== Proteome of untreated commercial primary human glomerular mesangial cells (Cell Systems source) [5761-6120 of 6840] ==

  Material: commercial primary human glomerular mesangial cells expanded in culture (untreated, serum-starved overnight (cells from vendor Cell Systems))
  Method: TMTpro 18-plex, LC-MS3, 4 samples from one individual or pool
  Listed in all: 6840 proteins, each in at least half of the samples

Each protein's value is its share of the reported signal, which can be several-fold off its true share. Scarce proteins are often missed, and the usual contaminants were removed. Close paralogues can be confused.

HLA-H (Putative HLA class I histocompatibility antigen, alpha chain H): 12 ppm; B9D2 (B9 domain-containing protein 2): 12 ppm; NHSL2 (NHS-like protein 2): 12 ppm; RREB1 (Ras-responsive element-binding protein 1): 12 ppm; DERPC (Decreased expression in renal and prostate cancer protein): 12 ppm; IGSF1 (Immunoglobulin superfamily member 1): 12 ppm; ODF2 (Outer dense fiber protein 2): 12 ppm; TRMT112 (Multifunctional methyltransferase subunit TRM112-like protein): 12 ppm; CYB561A3 (Lysosomal membrane ascorbate-dependent ferrireductase CYB561A3): 12 ppm; ADCY6 (Adenylate cyclase type 6): 12 ppm; IFT56 (Intraflagellar transport protein 56): 12 ppm.
SIDT2 (SID1 transmembrane family member 2): 12 ppm; TIMM29 (Mitochondrial import inner membrane translocase subunit Tim29): 12 ppm; ARL15 (ADP-ribosylation factor-like protein 15): 12 ppm; ABRAXAS1 (BRCA1-A complex subunit Abraxas 1): 12 ppm; MRPL42 (Large ribosomal subunit protein mL42): 12 ppm; AKTIP (AKT-interacting protein): 12 ppm; TBC1D16 (TBC1 domain family member 16): 12 ppm; PHLDA1 (Pleckstrin homology-like domain family A member 1): 12 ppm; PTDSS2 (Phosphatidylserine synthase 2): 12 ppm; BDH1 (D-beta-hydroxybutyrate dehydrogenase, mitochondrial): 12 ppm; SDF2 (Stromal cell-derived factor 2): 12 ppm.
AOX1 (Aldehyde oxidase): 12 ppm; ATG9A (Autophagy-related protein 9A): 12 ppm; POGK (Pogo transposable element with KRAB domain): 12 ppm; HCLS1 (Hematopoietic lineage cell-specific protein): 12 ppm; RC3H2 (Roquin-2): 12 ppm; ARHGAP22 (Rho GTPase-activating protein 22): 12 ppm; CARNMT1 (Carnosine N-methyltransferase): 12 ppm; SPRYD3 (SPRY domain-containing protein 3): 12 ppm; MRPS18B (Small ribosomal subunit protein mS40): 12 ppm; SSNA1 (Microtubule nucleation factor SSNA1): 12 ppm; POLD2 (DNA polymerase delta subunit 2): 12 ppm.
ARL6 (ADP-ribosylation factor-like protein 6): 12 ppm; CREB3L1 (Cyclic AMP-responsive element-binding protein 3-like protein 1): 12 ppm; MAP2K5 (Dual specificity mitogen-activated protein kinase kinase 5): 12 ppm; ASB6 (Ankyrin repeat and SOCS box protein 6): 12 ppm; PIP4K2A (Phosphatidylinositol 5-phosphate 4-kinase type-2 alpha): 12 ppm; GLI2 (Zinc finger protein GLI2): 12 ppm; CNOT4 (CCR4-NOT transcription complex subunit 4): 12 ppm; FBXO3 (F-box only protein 3): 12 ppm; TIMM9 (Mitochondrial import inner membrane translocase subunit Tim9): 12 ppm; MRPS16 (Small ribosomal subunit protein bS16m): 12 ppm; VEGFC (Vascular endothelial growth factor C): 12 ppm.
CARD9 (Caspase recruitment domain-containing protein 9): 12 ppm; ADCY7 (Adenylate cyclase type 7): 12 ppm; TSPAN6 (Tetraspanin-6): 12 ppm; SLC2A3 (Solute carrier family 2, facilitated glucose transporter member 3): 12 ppm; SIL1 (Nucleotide exchange factor SIL1): 12 ppm; UNC13B (Protein unc-13 homolog B): 12 ppm; RBKS (Ribokinase): 12 ppm; WASF1 (Actin-binding protein WASF1): 12 ppm; LYRM2 (LYR motif-containing protein 2): 12 ppm; PLCL2 (Inactive phospholipase C-like protein 2): 12 ppm; CDA (Cytidine deaminase): 12 ppm.
NSD1 (Histone-lysine N-methyltransferase, H3 lysine-36 specific): 12 ppm; MRPL50 (Large ribosomal subunit protein mL50): 12 ppm; RPS29 (Small ribosomal subunit protein uS14): 12 ppm; INIP (SOSS complex subunit C): 12 ppm; NAALADL2 (Inactive N-acetylated-alpha-linked acidic dipeptidase-like protein 2): 12 ppm; NR2F2 (COUP transcription factor 2): 12 ppm; C9orf40 (Uncharacterized protein C9orf40): 12 ppm; LOX (Protein-lysine 6-oxidase): 12 ppm; PLAT (Tissue-type plasminogen activator): 12 ppm; TFDP1 (Transcription factor Dp-1): 12 ppm; GPN1 (GPN-loop GTPase 1): 12 ppm.
KIF23 (Kinesin-like protein KIF23): 12 ppm; GRB10 (Growth factor receptor-bound protein 10): 12 ppm; RAMAC (RNA guanine-N7 methyltransferase activating subunit): 12 ppm; PDCD2 (Programmed cell death protein 2): 12 ppm; CLU (Clusterin): 12 ppm; MED20 (Mediator of RNA polymerase II transcription subunit 20): 12 ppm; LEO1 (RNA polymerase-associated protein LEO1): 12 ppm; NFIB (Nuclear factor 1 B-type): 12 ppm; RPS6KB2 (Ribosomal protein S6 kinase beta-2): 12 ppm; KIFC1 (Kinesin-like protein KIFC1): 12 ppm; WDCP (WD repeat and coiled-coil-containing protein): 12 ppm.
YTHDF1 (YTH domain-containing family protein 1): 12 ppm; GEM (GTP-binding protein GEM): 12 ppm; SIRT5 (NAD-dependent protein deacylase sirtuin-5, mitochondrial): 12 ppm; ACTR6 (Actin-related protein 6): 12 ppm; MTHFSD (Methenyltetrahydrofolate synthase domain-containing protein): 11 ppm; HGH1 (Protein HGH1 homolog): 11 ppm; TSPYL5 (Testis-specific Y-encoded-like protein 5): 11 ppm; ACAN (Aggrecan core protein): 11 ppm; ATG101 (Autophagy-related protein 101): 11 ppm; RNPEPL1 (Aminopeptidase RNPEPL1): 11 ppm; DDHD2 (Triacylglycerol hydrolase DDHD2): 11 ppm.
DCTPP1 (dCTP pyrophosphatase 1): 11 ppm; FADS1 (Acyl-CoA (8-3)-desaturase): 11 ppm; CLPTM1L (Lipid scramblase CLPTM1L): 11 ppm; USP1 (Ubiquitin carboxyl-terminal hydrolase 1): 11 ppm; KCTD16 (BTB/POZ domain-containing protein KCTD16): 11 ppm; SSBP4 (Single-stranded DNA-binding protein 4): 11 ppm; CHAF1B (Chromatin assembly factor 1 subunit B): 11 ppm; IQCB1 (IQ calmodulin-binding motif-containing protein 1): 11 ppm; KATNAL1 (Katanin p60 ATPase-containing subunit A-like 1): 11 ppm; NCKAP5L (Nck-associated protein 5-like): 11 ppm; UBE2A (Ubiquitin-conjugating enzyme E2 A): 11 ppm.
LRWD1 (Leucine-rich repeat and WD repeat-containing protein 1): 11 ppm; KATNA1 (Katanin p60 ATPase-containing subunit A1): 11 ppm; CCND1 (G1/S-specific cyclin-D1): 11 ppm; FBXO22 (F-box only protein 22): 11 ppm; ABHD6 (Monoacylglycerol lipase ABHD6): 11 ppm; CEP55 (Centrosomal protein of 55 kDa): 11 ppm; SSU72 (RNA polymerase II subunit A C-terminal domain phosphatase SSU72): 11 ppm; ANAPC10 (Anaphase-promoting complex subunit 10): 11 ppm; SRXN1 (Sulfiredoxin-1): 11 ppm; TASOR2 (Protein TASOR 2): 11 ppm; TSEN2 (tRNA-splicing endonuclease subunit Sen2): 11 ppm.
NIPSNAP1 (Protein NipSnap homolog 1): 11 ppm; RPF1 (Ribosome production factor 1): 11 ppm; MED28 (Mediator of RNA polymerase II transcription subunit 28): 11 ppm; GCAT (2-amino-3-ketobutyrate coenzyme A ligase, mitochondrial): 11 ppm; TMEM59 (Transmembrane protein 59): 11 ppm; ERCC1 (DNA excision repair protein ERCC-1): 11 ppm; ZGPAT (Zinc finger CCCH-type with G patch domain-containing protein): 11 ppm; AP5S1 (AP-5 complex subunit sigma-1): 11 ppm; NFASC (Neurofascin): 11 ppm; RASSF3 (Ras association domain-containing protein 3): 11 ppm; B4GALT7 (Beta-1,4-galactosyltransferase 7): 11 ppm.
TBL1X (F-box-like/WD repeat-containing protein TBL1X): 11 ppm; ITPRIP (Inositol 1,4,5-trisphosphate receptor-interacting protein): 11 ppm; STAT5A (Signal transducer and activator of transcription 5A): 11 ppm; CSNK1D (Casein kinase I isoform delta): 11 ppm; SPRY4 (Protein sprouty homolog 4): 11 ppm; GCSH (Glycine cleavage system H protein, mitochondrial): 11 ppm; TMEM9B (Transmembrane protein 9B): 11 ppm; TLK2 (Serine/threonine-protein kinase tousled-like 2): 11 ppm; PRR5L (Proline-rich protein 5-like): 11 ppm; RAB38 (Ras-related protein Rab-38): 11 ppm; GCNT1 (Beta-1,3-galactosyl-O-glycosyl-glycoprotein beta-1,6-N-acetylglucosaminyltransferase): 11 ppm.
AFF4 (AF4/FMR2 family member 4): 11 ppm; MFSD1 (Lysosomal dipeptide transporter MFSD1): 11 ppm; CBX4 (E3 SUMO-protein ligase CBX4): 11 ppm; CLDN11 (Claudin-11): 11 ppm; TYMS (Thymidylate synthase): 11 ppm; KBTBD6 (Kelch repeat and BTB domain-containing protein 6): 11 ppm; PIP4P2 (Type 2 phosphatidylinositol 4,5-bisphosphate 4-phosphatase): 11 ppm; MTHFR (Methylenetetrahydrofolate reductase (NADPH)): 11 ppm; IFT22 (Intraflagellar transport protein 22 homolog): 11 ppm; WIPF1 (WAS/WASL-interacting protein family member 1): 11 ppm; MRPS17 (Small ribosomal subunit protein uS17m): 11 ppm.
ZWINT (Outer kinetochore KNL1 complex subunit ZWINT): 11 ppm; ANAPC4 (Anaphase-promoting complex subunit 4): 11 ppm; SMARCD3 (SWI/SNF-related matrix-associated actin-dependent regulator of chromatin subfamily D member 3): 11 ppm; RETREG3 (Reticulophagy regulator 3): 11 ppm; TIMELESS (Protein timeless homolog): 11 ppm; TBC1D9 (TBC1 domain family member 9): 11 ppm; LAMP2 (Lysosome-associated membrane glycoprotein 2): 11 ppm; GDF15 (Growth/differentiation factor 15): 11 ppm; BCL2L12 (Bcl-2-like protein 12): 11 ppm; DDX49 (Probable ATP-dependent RNA helicase DDX49): 11 ppm; POLR1D (DNA-directed RNA polymerases I and III subunit RPAC2): 11 ppm.
JPH2 (Junctophilin-2): 11 ppm; DHX35 (Probable ATP-dependent RNA helicase DHX35): 11 ppm; SLC9A7 (Sodium/hydrogen exchanger 7): 11 ppm; ZNF277 (Zinc finger protein 277): 11 ppm; MKNK1 (MAP kinase-interacting serine/threonine-protein kinase 1): 11 ppm; GTF3C2 (General transcription factor 3C polypeptide 2): 11 ppm; ARHGAP28 (Rho GTPase-activating protein 28): 11 ppm; NBEA (Neurobeachin): 11 ppm; PPIP5K1 (Inositol hexakisphosphate and diphosphoinositol-pentakisphosphate kinase 1): 11 ppm; ZBTB4 (Zinc finger and BTB domain-containing protein 4): 11 ppm; ADAMTS5 (A disintegrin and metalloproteinase with thrombospondin motifs 5): 11 ppm.
PDCD2L (Programmed cell death protein 2-like): 11 ppm; SREBF2 (Sterol regulatory element-binding protein 2): 11 ppm; COL8A1 (Collagen alpha-1(VIII) chain): 11 ppm; FGD6 (FYVE, RhoGEF and PH domain-containing protein 6): 11 ppm; PEX16 (Peroxisomal membrane protein PEX16): 11 ppm; TECPR1 (Tectonin beta-propeller repeat-containing protein 1): 10 ppm; ZNF532 (Zinc finger protein 532): 10 ppm; SULF2 (Extracellular sulfatase Sulf-2): 10 ppm; WNT5B (Protein Wnt-5b): 10 ppm; NR2C2 (Nuclear receptor subfamily 2 group C member 2): 10 ppm; ZNF668 (Zinc finger protein 668): 10 ppm.
DNAJB6 (DnaJ homolog subfamily B member 6): 10 ppm; EXOSC3 (Exosome complex component RRP40): 10 ppm; GIPC1 (PDZ domain-containing protein GIPC1): 10 ppm; USP6NL (USP6 N-terminal-like protein): 10 ppm; NUDT16 (U8 snoRNA-decapping enzyme): 10 ppm; BOD1L1 (Biorientation of chromosomes in cell division protein 1-like 1): 10 ppm; HMMR (Hyaluronan mediated motility receptor): 10 ppm; CLDND1 (Claudin domain-containing protein 1): 10 ppm; RGS19 (Regulator of G-protein signaling 19): 10 ppm; ZFHX4 (Zinc finger homeobox protein 4): 10 ppm; ACAD8 (Isobutyryl-CoA dehydrogenase, mitochondrial): 10 ppm.
COP1 (E3 ubiquitin-protein ligase COP1): 10 ppm; KDM4B (Lysine-specific demethylase 4B): 10 ppm; TSSC4 (U5 small nuclear ribonucleoprotein TSSC4): 10 ppm; RBP1 (Retinol-binding protein 1): 10 ppm; RELB (Transcription factor RelB): 10 ppm; NSMCE2 (E3 SUMO-protein ligase NSE2): 10 ppm; TRAPPC2B (Trafficking protein particle complex subunit 2B): 10 ppm; TK1 (Thymidine kinase, cytosolic): 10 ppm; INHBA (Inhibin beta A chain): 10 ppm; DDX55 (ATP-dependent RNA helicase DDX55): 10 ppm; PEF1 (Peflin): 10 ppm.
MED25 (Mediator of RNA polymerase II transcription subunit 25): 10 ppm; NUDT18 (8-oxo-dGDP phosphatase NUDT18): 10 ppm; CSNK1E (Casein kinase I isoform epsilon): 10 ppm; LYRM7 (Complex III assembly factor LYRM7): 10 ppm; SLC25A4 (ADP/ATP translocase 1): 10 ppm; SLC39A11 (Zinc transporter ZIP11): 10 ppm; KIZ (Centrosomal protein kizuna): 10 ppm; FICD (Protein adenylyltransferase FICD): 10 ppm; CCDC59 (Thyroid transcription factor 1-associated protein 26): 10 ppm; PPP1CC (Serine/threonine-protein phosphatase PP1-gamma catalytic subunit): 10 ppm; CELF2 (CUGBP Elav-like family member 2): 10 ppm.
KLHL36 (Kelch-like protein 36): 10 ppm; ALG3 (Dol-P-Man:Man(5)GlcNAc(2)-PP-Dol alpha-1,3-mannosyltransferase): 10 ppm; BBX (HMG box transcription factor BBX): 10 ppm; YJU2 (Splicing factor YJU2): 10 ppm; CTDSPL2 (CTD small phosphatase-like protein 2): 10 ppm; CNOT8 (CCR4-NOT transcription complex subunit 8): 10 ppm; POM121C (Nuclear envelope pore membrane protein POM 121C): 10 ppm; ABCA2 (ATP-binding cassette sub-family A member 2): 10 ppm; MFSD5 (Molybdate-anion transporter): 10 ppm; COMMD1 (COMM domain-containing protein 1): 10 ppm; SORBS2 (Sorbin and SH3 domain-containing protein 2): 10 ppm.
NCOA3 (Nuclear receptor coactivator 3): 9.9 ppm; DNAJB2 (DnaJ homolog subfamily B member 2): 9.9 ppm; NSL1 (Kinetochore-associated protein NSL1 homolog): 9.9 ppm; RHOJ (Rho-related GTP-binding protein RhoJ): 9.9 ppm; BUD23 (18S rRNA (guanine-N(7))-methyltransferase): 9.9 ppm; CHST10 (Carbohydrate sulfotransferase 10): 9.9 ppm; TMEM259 (Membralin): 9.9 ppm; PLEKHA8 (Pleckstrin homology domain-containing family A member 8): 9.9 ppm; MIS18A (Protein Mis18-alpha): 9.9 ppm; MPHOSPH8 (M-phase phosphoprotein 8): 9.9 ppm; HECTD4 (Probable E3 ubiquitin-protein ligase HECTD4): 9.8 ppm.
KNL1 (Outer kinetochore KNL1 complex subunit KNL1): 9.8 ppm; PRIM2 (DNA primase large subunit): 9.8 ppm; EYA3 (Protein phosphatase EYA3): 9.8 ppm; CHCHD6 (MICOS complex subunit MIC25): 9.8 ppm; DCP2 (m7GpppN-mRNA hydrolase): 9.8 ppm; CD276 (CD276 antigen): 9.8 ppm; RHBDF2 (Inactive rhomboid protein 2): 9.8 ppm; POMT2 (Protein O-mannosyl-transferase 2): 9.8 ppm; OSCP1 (Protein OSCP1): 9.7 ppm; RIC8B (Chaperone Ric-8B): 9.7 ppm; ZNHIT6 (Box C/D snoRNA protein 1): 9.7 ppm.
COMP (Cartilage oligomeric matrix protein): 9.7 ppm; TRAF3IP2 (E3 ubiquitin ligase TRAF3IP2): 9.7 ppm; PRKAR2B (cAMP-dependent protein kinase type II-beta regulatory subunit): 9.7 ppm; XPNPEP3 (Xaa-Pro aminopeptidase 3): 9.6 ppm; RNF135 (E3 ubiquitin-protein ligase RNF135): 9.6 ppm; IFI30 (Gamma-interferon-inducible lysosomal thiol reductase): 9.6 ppm; RYBP (RING1 and YY1-binding protein): 9.6 ppm; NFIA (Nuclear factor 1 A-type): 9.6 ppm; ROBO2 (Roundabout homolog 2): 9.6 ppm; TAF5 (Transcription initiation factor TFIID subunit 5): 9.6 ppm; FAM171A1 (Protein FAM171A1): 9.6 ppm.
EXT1 (Exostosin-1): 9.6 ppm; RNF41 (E3 ubiquitin-protein ligase NRDP1): 9.6 ppm; RIOX1 (Ribosomal oxygenase 1): 9.5 ppm; SGK1 (Serine/threonine-protein kinase Sgk1): 9.5 ppm; USP32 (Ubiquitin carboxyl-terminal hydrolase 32): 9.5 ppm; RANBP10 (Ran-binding protein 10): 9.4 ppm; BLTP2 (Bridge-like lipid transfer protein family member 2): 9.4 ppm; APBA1 (Amyloid-beta A4 precursor protein-binding family A member 1): 9.4 ppm; HOXC10 (Homeobox protein Hox-C10): 9.4 ppm; PRR11 (Proline-rich protein 11): 9.4 ppm; TMEM205 (Transmembrane protein 205): 9.4 ppm.
PIH1D1 (PIH1 domain-containing protein 1): 9.4 ppm; BANP (Protein BANP): 9.3 ppm; PLEKHB2 (Pleckstrin homology domain-containing family B member 2): 9.3 ppm; MPP1 (55 kDa erythrocyte membrane protein): 9.3 ppm; PRC1 (Protein regulator of cytokinesis 1): 9.3 ppm; DIS3L (DIS3-like exonuclease 1): 9.3 ppm; TRAPPC14 (Trafficking protein particle complex subunit 14): 9.3 ppm; FOXC2 (Forkhead box protein C2): 9.3 ppm; PLEKHM3 (Pleckstrin homology domain-containing family M member 3): 9.2 ppm; NTM (Neurotrimin): 9.2 ppm; CDK10 (Cyclin-dependent kinase 10): 9.2 ppm.
CD320 (CD320 antigen): 9.2 ppm; ATF7 (Cyclic AMP-dependent transcription factor ATF-7): 9.2 ppm; CMTR2 (Cap-specific mRNA (nucleoside-2'-O-)-methyltransferase 2): 9.2 ppm; ZCRB1 (Zinc finger CCHC-type and RNA-binding motif-containing protein 1): 9.2 ppm; DIP2A (Disco-interacting protein 2 homolog A): 9.1 ppm; SENP2 (Sentrin-specific protease 2): 9.1 ppm; NAGLU (Alpha-N-acetylglucosaminidase): 9.1 ppm; MARK4 (MAP/microtubule affinity-regulating kinase 4): 9.1 ppm; GLRX2 (Glutaredoxin-2, mitochondrial): 9.1 ppm; GSTT1 (Glutathione S-transferase theta-1): 9.1 ppm; FAM111B (Serine protease FAM111B): 9.1 ppm.
PRKAA2 (5'-AMP-activated protein kinase catalytic subunit alpha-2): 9.1 ppm; GRAMD1A (Protein Aster-A): 9.1 ppm; U2SURP (U2 snRNP-associated SURP motif-containing protein): 9 ppm; CEP104 (Centrosomal protein of 104 kDa): 9 ppm; TSC22D1 (TSC22 domain family protein 1): 9 ppm; SLC7A11 (Cystine/glutamate transporter): 9 ppm; ZYG11B (Protein zyg-11 homolog B): 9 ppm; SPOCK1 (Testican-1): 9 ppm; CSAD (Cysteine sulfinic acid decarboxylase): 9 ppm; FSAF1 (40S small subunit processome assembly factor 1): 9 ppm; MRPL10 (Large ribosomal subunit protein uL10m): 9 ppm.
CWC27 (Spliceosome-associated protein CWC27 homolog): 9 ppm; NDUFB8 (NADH dehydrogenase [ubiquinone] 1 beta subcomplex subunit 8, mitochondrial): 9 ppm; B3GAT3 (Galactosylgalactosylxylosylprotein 3-beta-glucuronosyltransferase 3): 8.9 ppm; MYO1F (Unconventional myosin-If): 8.9 ppm; TAPT1 (Transmembrane anterior posterior transformation protein 1 homolog): 8.9 ppm; HNRNPA1 (Heterogeneous nuclear ribonucleoprotein A1): 8.9 ppm; TRMT13 (tRNA:m(4)X modification enzyme TRM13 homolog): 8.9 ppm; TPRN (Taperin): 8.9 ppm; KAT14 (Cysteine-rich protein 2-binding protein): 8.9 ppm; MVB12A (Multivesicular body subunit 12A): 8.8 ppm; CMC2 (COX assembly mitochondrial protein 2 homolog): 8.8 ppm.
ZNF460 (Zinc finger protein 460): 8.8 ppm; COQ3 (Ubiquinone biosynthesis O-methyltransferase, mitochondrial): 8.8 ppm; DNTTIP1 (Deoxynucleotidyltransferase terminal-interacting protein 1): 8.8 ppm; ORMDL1 (ORM1-like protein 1): 8.7 ppm; DGCR8 (Microprocessor complex subunit DGCR8): 8.7 ppm; SLC27A3 (Long-chain fatty acid transport protein 3): 8.7 ppm; CAB39L (Calcium-binding protein 39-like): 8.7 ppm; SETD1A (Histone-lysine N-methyltransferase SETD1A): 8.6 ppm; KAT5 (Histone acetyltransferase KAT5): 8.6 ppm; CSNK1G1 (Casein kinase I isoform gamma-1): 8.6 ppm; BORCS6 (BLOC-1-related complex subunit 6): 8.6 ppm.
ATPAF2 (ATP synthase mitochondrial F1 complex assembly factor 2): 8.6 ppm; OSTM1 (Osteopetrosis-associated transmembrane protein 1): 8.6 ppm; PRICKLE2 (Prickle-like protein 2): 8.5 ppm; DLG3 (Disks large homolog 3): 8.5 ppm; RBM43 (RNA-binding protein 43): 8.5 ppm; SPC25 (Kinetochore protein Spc25): 8.5 ppm; HECW2 (E3 ubiquitin-protein ligase HECW2): 8.5 ppm; MCRS1 (Microspherule protein 1): 8.5 ppm; PHETA2 (Sesquipedalian-2): 8.5 ppm; STK17A (Serine/threonine-protein kinase 17A): 8.4 ppm; PHTF2 (Protein PHTF2): 8.4 ppm.
PAG1 (Phosphoprotein associated with glycosphingolipid-enriched microdomains 1): 8.4 ppm; CARD16 (Caspase recruitment domain-containing protein 16): 8.4 ppm; CYFIP2 (Cytoplasmic FMR1-interacting protein 2): 8.4 ppm; YAE1 (Protein YAE1 homolog): 8.4 ppm; RTL8A (Retrotransposon Gag-like protein 8A): 8.4 ppm; FNIP1 (Folliculin-interacting protein 1): 8.4 ppm; MATN2 (Matrilin-2): 8.4 ppm; TTC12 (Tetratricopeptide repeat protein 12): 8.4 ppm; RABL2B (Rab-like protein 2B): 8.4 ppm; VPS13D (Intermembrane lipid transfer protein VPS13D): 8.3 ppm; NAA20 (N-alpha-acetyltransferase 20): 8.3 ppm.
ETV3 (ETS translocation variant 3): 8.3 ppm; ZNF316 (Zinc finger protein 316): 8.3 ppm; KANSL3 (KAT8 regulatory NSL complex subunit 3): 8.3 ppm; SLC26A11 (Sodium-independent sulfate anion transporter): 8.3 ppm; CALHM2 (Calcium homeostasis modulator protein 2): 8.3 ppm; ZBTB7A (Zinc finger and BTB domain-containing protein 7A): 8.3 ppm; CENPV (Centromere protein V): 8.2 ppm; EXOC3L4 (Exocyst complex component 3-like protein 4): 8.2 ppm; PRKD2 (Serine/threonine-protein kinase D2): 8.2 ppm; SLC17A5 (Sialin): 8.2 ppm; CEBPB (CCAAT/enhancer-binding protein beta): 8.2 ppm.
TK2 (Thymidine kinase 2, mitochondrial): 8.2 ppm; MID1IP1 (Mid1-interacting protein 1): 8.2 ppm; SUPT7L (STAGA complex 65 subunit gamma): 8.2 ppm; CRPPA (D-ribitol-5-phosphate cytidylyltransferase): 8.1 ppm; PPP4R3B (Serine/threonine-protein phosphatase 4 regulatory subunit 3B): 8.1 ppm; RCC1L (RCC1-like G exchanging factor-like protein): 8.1 ppm; LRRC41 (Leucine-rich repeat-containing protein 41): 8.1 ppm; CDO1 (Cysteine dioxygenase type 1): 8.1 ppm.